Gabpb1 – GA binding protein transcription factor subunit beta 1, Rattus norvegicus

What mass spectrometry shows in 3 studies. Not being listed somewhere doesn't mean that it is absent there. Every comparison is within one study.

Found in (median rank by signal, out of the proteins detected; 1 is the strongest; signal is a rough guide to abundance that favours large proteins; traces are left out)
thymus	#1900 of 3800 (1 study)
INS-1 cells	#3100 of 5000 (1 study)
INS-1E cells	#6700 of 10000 (1 study)